**Sus scrofa UQCRFS1 Ubiquinol-cytochrome c reductase, Rieske iron-sulfur polypeptide 1 [F1RNZ1]**

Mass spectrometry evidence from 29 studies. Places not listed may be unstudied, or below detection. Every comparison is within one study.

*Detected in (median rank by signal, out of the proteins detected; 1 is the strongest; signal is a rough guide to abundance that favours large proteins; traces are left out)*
heart: #76 of 2400 (1 study)
heart left ventricle: #120 of 3500 (1 study)
longissimus dorsi muscle: #270 of 5100 (1 study)
sperm: #240 of 1700 (1 study)
caudate nucleus: #430 of 5100 (1 study)
vocal fold: #240 of 1600 (1 study)
heart: #240 of 1400 (1 study)
anterior pituitary cells: #520 of 6400 (1 study)
kidney: #390 of 3300 (1 study)
endometrium: #530 of 5100 (1 study)
duodenum: #520 of 3500 (1 study)
pancreatic ductal organoids: #880 of 8300 (1 study)
pancreas: #820 of 6500 (2 studies, 810 to 840)
sperm: #440 of 1800 (1 study)
liver: #650 of 3700 (2 studies, 530 to 780)
glomerulus: #400 of 1400 (1 study)
cecum: #680 of 3500 (1 study)
stomach pylorus: #690 of 3000 (1 study)
cerebral cortex: #950 of 4600 (1 study)
lung: #1100 of 6100 (1 study)
jejunum: #880 of 3500 (1 study)
skeletal muscle: #420 of 780 (1 study)
IPEC-J2 cells (Sus scrofa with Salmonella enterica): #700 of 2100 (1 study)
peripheral blood mononuclear cells: #870 of 2800 (1 study)
IPEC-J2 cells: #840 of 2000 (1 study)
fermented sausage (Sus scrofa with Lactococcus lactis): #860 of 1900 (1 study)
breast: #970 of 2200 (1 study)
granulosa cells: #1400 of 3700 (2 studies, 1200 to 1600)
lung: #1500 of 4600 (1 study)
distal colon: #1300 of 3200 (1 study)
proximal colon: #2400 of 3500 (1 study)

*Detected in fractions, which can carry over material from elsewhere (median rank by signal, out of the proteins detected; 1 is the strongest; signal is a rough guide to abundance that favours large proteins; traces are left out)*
gastric parietal cells, stimulation-associated vesicles: #310 of 2400 (1 study)
gastric parietal cells, tubulovesicles: #380 of 2400 (1 study)

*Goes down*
Duchenne muscular dystrophy model (DMD exon 52 deletion) vs wild type [skeletal muscle (tibialis cranialis) of 3.5-month-old pigs]: 1.8-fold (n=3)